# Rattus norvegicus Glutathione peroxidase (Gpx8)

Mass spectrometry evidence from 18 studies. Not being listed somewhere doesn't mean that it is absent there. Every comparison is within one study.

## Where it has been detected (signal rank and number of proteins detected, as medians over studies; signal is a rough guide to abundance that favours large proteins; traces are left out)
- bone marrow mesenchymal stromal cells	no. 1100 of 7300 (1 study)
- astrocytes	no. 1300 of 3700 (1 study)
- RCS cells	no. 1300 of 3400 (1 study)
- heart primordium	no. 2000 of 7200 (1 study)
- R28 cells	no. 1500 of 4200 (1 study)
- cardiac fibroblasts	no. 1300 of 2800 (1 study)
- cardiomyocytes	no. 1500 of 4000 (3 studies, 1300 to 2800)
- primitive heart tube	no. 2400 of 7100 (1 study)
- oligodendrocyte precursor cells	no. 1900 of 3400 (1 study)
- atrial cardiomyocytes	no. 2200 of 4400 (1 study)
- Sertoli cells	no. 2400 of 4400 (1 study)
- spermatids	no. 2700 of 4200 (1 study)
- neurointermediate lobe of pituitary	no. 3800 of 7800 (1 study)
- trigeminal ganglion	no. 3200 of 4800 (1 study)
- heart	no. 4400 of 6500 (2 studies, 4400 to 4500)

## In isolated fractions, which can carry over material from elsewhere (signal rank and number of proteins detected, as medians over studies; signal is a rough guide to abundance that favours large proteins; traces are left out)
- L6 myoblasts, membranes	no. 1700 of 6200 (1 study)

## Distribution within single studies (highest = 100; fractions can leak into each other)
- angiotumoroids 100, tumor cell spheroids 77, microvascular fragment spheroids 47

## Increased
- angiotumoroids of primary rat breast tumor cells co-cultured with adipose-derived microvascular fragments in low-attachment culture vs spheroids of rat adipose-derived microvascular fragments grown in low-attachment culture | angiotumoroid (tumor cells plus microvascular fragments) vs microvascular fragment spheroid | 2.1-fold (n=4)
- neonatal rat ventricular myocytes in culture | Tbx18 transduction vs GFP transduction | 1.9-fold (n=5)

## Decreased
- membrane-enriched fraction of rat L6 myoblast cell line differentiated into myotubes | 3 days of differentiation vs undifferentiated myoblasts | 1.8-fold (n=3)
- membrane-enriched fraction of rat L6 myoblast cell line differentiated into myotubes | 7-day myotubes vs undifferentiated myoblasts | 2.7-fold (n=3)